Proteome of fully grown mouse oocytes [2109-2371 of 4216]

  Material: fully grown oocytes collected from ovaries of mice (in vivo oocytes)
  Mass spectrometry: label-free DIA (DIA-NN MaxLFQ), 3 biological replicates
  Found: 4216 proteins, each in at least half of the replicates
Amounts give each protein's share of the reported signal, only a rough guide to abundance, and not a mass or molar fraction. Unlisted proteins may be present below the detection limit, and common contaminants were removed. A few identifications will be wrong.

gene name	name	abundance (ppm)	found in
Hmgcl	Hydroxymethylglutaryl-CoA lyase, mitochondrial	19	3/3
Smg7	Nonsense-mediated mRNA decay factor SMG7	19	3/3
Nos1	Nitric oxide synthase 1	19	3/3
Trim32	E3 ubiquitin-protein ligase TRIM32	19	3/3
Ppp3r1	Calcineurin subunit B type 1	19	3/3
Hmg20a	High mobility group protein 20A	19	3/3
Ppp1r2	Protein phosphatase inhibitor 2	19	3/3
Rabep1	Rab GTPase-binding effector protein 1	19	3/3
Washc1	WASH complex subunit 1	19	3/3
Nudt8	Mitochondrial coenzyme A diphosphatase NUDT8	19	3/3
Dohh	Deoxyhypusine hydroxylase	19	3/3
Cfap20	Cilia- and flagella-associated protein 20	19	3/3
Fig4	Polyphosphoinositide phosphatase	19	3/3
Stbd1	Starch-binding domain-containing protein 1	19	3/3
Rad51	DNA repair protein RAD51 homolog 1	19	3/3
Trmt11	tRNA (guanine(10)-N(2))-methyltransferase TRMT11	19	3/3
Plekhg1	Pleckstrin homology domain containing, family G (with RhoGef domain) member 1	19	3/3
Mtr	Methionine synthase	19	3/3
Bcar1	Breast cancer anti-estrogen resistance protein 1	19	3/3
Ndufb4	NADH dehydrogenase [ubiquinone] 1 beta subcomplex subunit 4	19	3/3
Cenph	Centromere protein H	19	3/3
Skic8	Superkiller complex protein 8	19	3/3
Patj	InaD-like protein	19	3/3
Nup85	Nuclear pore complex protein Nup85	19	3/3
Tmx3	Protein disulfide-isomerase TMX3	19	3/3
Cert1	Ceramide transfer protein	19	3/3
Vps18	Vacuolar protein sorting-associated protein 18 homolog	19	3/3
Fabp5	Fatty acid-binding protein 5	19	3/3
Txndc9	Thioredoxin domain containing 9	19	3/3
Dlgap5	Disks large-associated protein 5	19	3/3
Sdf4	45 kDa calcium-binding protein	19	3/3
Ms4a1	B-lymphocyte antigen CD20	19	3/3
Hsdl1	Inactive hydroxysteroid dehydrogenase-like protein 1	19	3/3
Cd2ap	CD2-associated protein	19	3/3
Pcnt	Pericentrin	19	3/3
Sh3glb1	Endophilin-B1	18	2/3
Tmem87a	Transmembrane protein 87A	18	3/3
Hacd3	Very-long-chain (3R)-3-hydroxyacyl-CoA dehydratase 3	18	3/3
Tktl2	Transketolase-like protein 2	18	3/3
Akap13	A-kinase anchor protein 13	18	3/3
Scyl1	N-terminal kinase-like protein	18	3/3
Rela	Transcription factor p65	18	3/3
Ppp1r21	Protein phosphatase 1 regulatory subunit 21	18	3/3
Top3b	DNA topoisomerase 3-beta-1	18	3/3
Tex19.2	Testis-expressed protein 19.2	18	3/3
Fsd1	Fibronectin type III and SPRY domain-containing protein 1	18	3/3
Mastl	Serine/threonine-protein kinase greatwall	18	3/3
Fam8a1	Family with sequence similarity 8, member A1	18	3/3
Seh1l	Nucleoporin SEH1	18	3/3
Gga3	ADP-ribosylation factor-binding protein GGA3	18	3/3
Dnajb12	DnaJ homolog subfamily B member 12	18	3/3
Ubap2l	Ubiquitin-associated protein 2-like	18	3/3
Psme4	Proteasome activator complex subunit 4	18	3/3
Rimkla	N-acetylaspartylglutamate synthase A	18	3/3
Pak2	Serine/threonine-protein kinase PAK 2	18	3/3
Rps6kb2	Ribosomal protein S6 kinase beta-2	18	3/3
Anks1a	Ankyrin repeat and SAM domain-containing protein 1A	18	3/3
Snap47	Synaptosomal-associated protein 47	18	3/3
Psmb7	Proteasome subunit beta type-7	18	3/3
Cldn4	Claudin-4	18	3/3
Csnk1g1	Casein kinase I isoform gamma-1	18	3/3
Upf2	Regulator of nonsense transcripts 2	18	3/3
Acot2	Acyl-coenzyme A thioesterase 2, mitochondrial	18	3/3
Parl	Presenilin-associated rhomboid-like protein, mitochondrial	18	3/3
Mettl26	Methyltransferase-like 26	18	3/3
Mospd2	Motile sperm domain-containing protein 2	18	3/3
Rapgef6	Rap guanine nucleotide exchange factor (GEF) 6	18	3/3
Aars2	Alanine--tRNA ligase, mitochondrial	18	3/3
Oog2	Oogenesin-2	18	3/3
Trappc13	Trafficking protein particle complex subunit 13	18	3/3
Nxf1	Nuclear RNA export factor 1	18	3/3
Commd9	COMM domain-containing protein 9	18	3/3
Mrps26	Small ribosomal subunit protein mS26	18	3/3
Nlrp4c	NACHT, LRR and PYD domains-containing protein 4C	18	3/3
Dip2b	Disco-interacting protein 2 homolog B	18	3/3
Nop56	Nucleolar protein 56	18	3/3
Fbxo22	F-box only protein 22	18	3/3
Dcp1a	mRNA-decapping enzyme 1A	18	3/3
Npr2	Atrial natriuretic peptide receptor 2	18	3/3
Ahcyl2	Putative adenosylhomocysteinase 3	18	3/3
Rrm2	Ribonucleoside-diphosphate reductase subunit M2	17	3/3
Smpd1	Sphingomyelin phosphodiesterase	17	3/3
Gba1	Lysosomal acid glucosylceramidase	17	3/3
Egfr	Epidermal growth factor receptor	17	3/3
Nampt	Nicotinamide phosphoribosyltransferase	17	3/3
Dnajb1	DnaJ homolog subfamily B member 1	17	3/3
Tmpo	Lamina-associated polypeptide 2, isoforms beta/delta/epsilon/gamma	17	3/3
Ntmt1	N-terminal Xaa-Pro-Lys N-methyltransferase 1	17	3/3
Gpt2	Alanine aminotransferase 2	17	3/3
Eif2ak4	non-specific serine/threonine protein kinase	17	3/3
Xrcc1	DNA repair protein XRCC1	17	3/3
Gmppa	Mannose-1-phosphate guanylyltransferase regulatory subunit alpha	17	3/3
Arfgef2	Brefeldin A-inhibited guanine nucleotide-exchange protein 2	17	3/3
Anxa2	Annexin A2	17	3/3
Hnrnpc	Heterogeneous nuclear ribonucleoproteins C1/C2	17	3/3
Spice1	Spindle and centriole-associated protein 1	17	3/3
Tubgcp3	Gamma-tubulin complex component 3	17	3/3
Uchl5	Ubiquitin carboxyl-terminal hydrolase isozyme L5	17	3/3
Cyb5b	Cytochrome b5 type B	17	3/3
Lnpep	Leucyl-cystinyl aminopeptidase	17	3/3
Cyth3	Cytohesin-3	17	3/3
Gja4	Gap junction alpha-4 protein	17	3/3
Rpap2	Putative RNA polymerase II subunit B1 CTD phosphatase Rpap2	17	3/3
Dpy30	Protein dpy-30 homolog	17	3/3
Sbf1	Myotubularin-related protein 5	17	3/3
Dpp3	Dipeptidyl peptidase 3	17	3/3
Actn3	Alpha-actinin-3	17	3/3
Dap3	Small ribosomal subunit protein mS29	17	3/3
Becn1	Beclin-1	17	3/3
Exd2	Exonuclease 3'-5' domain-containing protein 2	17	3/3
Plp1	Myelin proteolipid protein	17	3/3
Rtn4ip1	NAD(P)H oxidoreductase RTN4IP1, mitochondrial	17	3/3
Ppp3cb	Serine/threonine-protein phosphatase 2B catalytic subunit beta isoform	17	3/3
Ptpn1	Tyrosine-protein phosphatase non-receptor type 1	17	3/3
Tm9sf3	Transmembrane 9 superfamily member 3	17	3/3
Sf3b6	Splicing factor 3B subunit 6	17	3/3
Mrps23	Small ribosomal subunit protein mS23	17	3/3
Wdr20	WD repeat-containing protein 20	17	3/3
FAM120A	Constitutive coactivator of PPAR-gamma-like protein 1	17	3/3
Cul5	Cullin-5	17	3/3
U2surp	U2 snRNP-associated SURP motif-containing protein	17	3/3
Magi1	Membrane-associated guanylate kinase, WW and PDZ domain-containing protein 1	17	3/3
Oas1h	2',5'-oligoadenylate synthetase-like 6	17	3/3
Mpc2	Mitochondrial pyruvate carrier 2	17	3/3
Mib1	E3 ubiquitin-protein ligase MIB1	17	3/3
Mapk8ip3	C-Jun-amino-terminal kinase-interacting protein 3	17	3/3
Smug1	Single-strand selective monofunctional uracil DNA glycosylase	17	3/3
Flot2	Flotillin-2	17	3/3
Bub1b	Mitotic checkpoint serine/threonine-protein kinase BUB1 beta	17	3/3
Vcpip1	Deubiquitinating protein VCPIP1	17	3/3
Abcb8	Mitochondrial potassium channel ATP-binding subunit	17	3/3
Dscc1	Sister chromatid cohesion protein DCC1	17	3/3
Prrc2a	Protein PRRC2A	17	3/3
Gipc1	PDZ domain-containing protein GIPC1	17	3/3
Capn7	Calpain-7	17	3/3
Ubqln1	Ubiquilin-1	17	3/3
Clasp2	CLIP-associating protein 2	16	3/3
Haus6	HAUS augmin-like complex, subunit 6	16	3/3
Raet1b	Retinoic acid early-inducible protein 1-beta	16	3/3
Septin9	Septin-9	16	3/3
Rnaset2a/Rnaset2b	Ribonuclease T2-A	16	3/3
Vps13c	Intermembrane lipid transfer protein VPS13C	16	3/3
Mtmr4	Phosphatidylinositol-3,5-bisphosphate 3-phosphatase MTMR4	16	3/3
Fstl4	Follistatin-related protein 4	16	3/3
Tbce	Tubulin-specific chaperone E	16	3/3
Nobox	Homeobox protein NOBOX	16	3/3
Hspbp1	Hsp70-binding protein 1	16	3/3
Impdh1	Inosine-5'-monophosphate dehydrogenase	16	3/3
Arf2	ADP-ribosylation factor 2	16	3/3
Atpaf1	ATP synthase mitochondrial F1 complex assembly factor 1	16	2/3
Cdc73	Parafibromin	16	3/3
Rapgef5	Rap guanine nucleotide exchange factor 5	16	3/3
Lgalsl	Galectin-related protein	16	3/3
Mmut	Methylmalonyl-CoA mutase, mitochondrial	16	3/3
Gadd45gip1	Large ribosomal subunit protein mL64	16	3/3
Abhd4	(Lyso)-N-acylphosphatidylethanolamine lipase	16	3/3
Cstf3	Cleavage stimulation factor subunit 3	16	3/3
Exoc5	Exocyst complex component 5	16	3/3
Dcxr	L-xylulose reductase	16	3/3
Napg	Gamma-soluble NSF attachment protein	16	3/3
Wdr44	WD repeat-containing protein 44	16	3/3
Mtres1	Mitochondrial transcription rescue factor 1	16	2/3
Agfg1	Arf-GAP domain and FG repeat-containing protein 1	16	3/3
Txndc2	Thioredoxin domain containing 2 (spermatozoa)	16	3/3
Plekha7	Pleckstrin homology domain-containing family A member 7	16	3/3
Rps3a	Small ribosomal subunit protein eS1	16	3/3
Myo1c	Unconventional myosin-Ic	16	3/3
Dpm1	Dolichol-phosphate mannosyltransferase subunit 1	16	3/3
Mtmr2	Phosphatidylinositol-3,5-bisphosphate 3-phosphatase MTMR2	16	3/3
Prkdc	DNA-dependent protein kinase catalytic subunit	16	3/3
Prpf39	Pre-mRNA-processing factor 39	16	3/3
Hgs	Hepatocyte growth factor-regulated tyrosine kinase substrate	16	3/3
Epb41l3	Band 4.1-like protein 3	16	3/3
Ap2a2	AP-2 complex subunit alpha-2	16	3/3
Gins2	DNA replication complex GINS protein PSF2	16	3/3
Ctnna2	Catenin alpha-2	16	2/3
Jakmip1	Janus kinase and microtubule-interacting protein 1	16	3/3
Snrpd2	Small nuclear ribonucleoprotein Sm D2	16	3/3
Eif2b4	Translation initiation factor eIF2B subunit delta	16	2/3
Pard3	Partitioning defective 3 homolog	16	3/3
Mta1	Metastasis associated 1	16	3/3
Naa30	N-alpha-acetyltransferase 30	16	3/3
Ndufs6	NADH dehydrogenase [ubiquinone] iron-sulfur protein 6, mitochondrial	16	3/3
Lig1	DNA ligase 1	16	3/3
Naa25	N-alpha-acetyltransferase 25, NatB auxiliary subunit	16	3/3
Lig4	DNA ligase 4	16	3/3
Paat	ATPase PAAT	16	3/3
Gsto1	Glutathione S-transferase omega-1	16	3/3
Arhgef18	Rho guanine nucleotide exchange factor 18	16	3/3
Nipsnap1	Protein NipSnap homolog 1	16	3/3
Lrrc57	Leucine-rich repeat-containing protein 57	16	3/3
Map3k5	mitogen-activated protein kinase kinase kinase	16	3/3
Ccdc50	Coiled-coil domain containing 50	16	3/3
Slc16a3	Monocarboxylate transporter 4	16	3/3
Fyco1	FYVE and coiled-coil domain-containing protein 1	16	3/3
Nin	Ninein	15	3/3
Itgb3	Integrin beta-3	15	3/3
Trmt1	tRNA (guanine(26)-N(2))-dimethyltransferase	15	3/3
Drap1	Dr1-associated corepressor	15	2/3
Stxbp4	Syntaxin-binding protein 4	15	3/3
Myef2	Myelin expression factor 2	15	3/3
Jak1	Tyrosine-protein kinase	15	3/3
Gapvd1	GTPase-activating protein and VPS9 domain-containing protein 1	15	3/3
Smarca4	SWI/SNF-related matrix-associated actin-dependent regulator of chromatin subfamily A member 4	15	3/3
Tusc2	Tumor suppressor candidate 2	15	3/3
Glmp	Glycosylated lysosomal membrane protein	15	3/3
Mthfd2	Bifunctional methylenetetrahydrofolate dehydrogenase/cyclohydrolase, mitochondrial	15	3/3
Cog3	Conserved oligomeric Golgi complex subunit 3	15	3/3
Pcnp	PEST proteolytic signal-containing nuclear protein	15	3/3
D7Ertd443e	(E2-independent) E3 ubiquitin-conjugating enzyme FATS	15	3/3
Lmf1	Lipase maturation factor 1	15	3/3
Spryd4	SPRY domain-containing protein 4	15	3/3
Pi4ka	Phosphatidylinositol 4-kinase alpha	15	3/3
Med22	Mediator of RNA polymerase II transcription subunit 22	15	3/3
Prkd2	Serine/threonine-protein kinase D2	15	3/3
Mrpl10	Large ribosomal subunit protein uL10m	15	3/3
Q5EBG8	Uncharacterized protein C1orf50 homolog	15	2/3
Tram1	Translocating chain-associated membrane protein 1	15	3/3
Phex	Phosphate-regulating neutral endopeptidase PHEX	15	3/3
Ccdc22	Coiled-coil domain-containing protein 22	15	3/3
Ambra1	Activating molecule in BECN1-regulated autophagy protein 1	15	3/3
Cxadr	Coxsackievirus and adenovirus receptor homolog	15	3/3
Serpina3k	Serine protease inhibitor A3K	15	3/3
Ptpra	Receptor-type tyrosine-protein phosphatase alpha	15	3/3
Ccdc85c	Coiled-coil domain-containing protein 85C	15	3/3
Mrps22	Small ribosomal subunit protein mS22	15	3/3
Tln1	Talin-1	15	3/3
Alkbh5	RNA demethylase ALKBH5	15	3/3
Rnf20	E3 ubiquitin-protein ligase BRE1A	15	3/3
Psma4	Proteasome subunit alpha type-4	15	2/3
Flot1	Flotillin-1	15	3/3
Apmap	Adipocyte plasma membrane-associated protein	15	3/3
Cog8	Conserved oligomeric Golgi complex subunit 8	15	3/3
Telo2	Telomere length regulation protein TEL2 homolog	15	3/3
Asl	Argininosuccinate lyase	15	3/3
Prpf6	Pre-mRNA-processing factor 6	15	3/3
Mrpl39	Large ribosomal subunit protein mL39	15	3/3
Cstb	Cystatin-B	15	2/3
Numa1	Nuclear mitotic apparatus protein 1	15	3/3
Plxna1	Plexin-A1	15	3/3
Micu1	Calcium uptake protein 1, mitochondrial	15	3/3
Msto1	Protein misato homolog 1	15	3/3
Bltp3a	Bridge-like lipid transfer protein family member 3A	15	3/3
Chd4	Chromodomain-helicase-DNA-binding protein 4	15	3/3
Mcts1	Malignant T-cell-amplified sequence 1	15	3/3
Mlst8	Target of rapamycin complex subunit LST8	15	3/3
Sgpl1	Sphingosine-1-phosphate lyase 1	15	3/3
Slc35b2	Adenosine 3'-phospho 5'-phosphosulfate transporter 1	15	3/3
Stam	Signal transducing adapter molecule 1	15	3/3
Nsun4	5-cytosine rRNA methyltransferase NSUN4	15	3/3
Epg5	Ectopic P granules protein 5 homolog	15	3/3
Dnajc21	DnaJ homolog subfamily C member 21	15	3/3
Ncoa4	Nuclear receptor coactivator 4	15	3/3
Fuca1	Tissue alpha-L-fucosidase	15	3/3
Prkaa1	5'-AMP-activated protein kinase catalytic subunit alpha-1	15	3/3
Wdr91	WD repeat-containing protein 91	14	3/3
Bcar3	Breast cancer anti-estrogen resistance protein 3 homolog	14	3/3
Dhx16	Pre-mRNA-splicing factor ATP-dependent RNA helicase DHX16	14	3/3
Smpd4	Sphingomyelin phosphodiesterase 4	14	3/3
Nufip2	FMR1-interacting protein NUFIP2	14	3/3
Auh	Methylglutaconyl-CoA hydratase, mitochondrial	14	3/3
Celf2	CUGBP, Elav-like family member 2	14	3/3
Nup37	Nucleoporin Nup37	14	3/3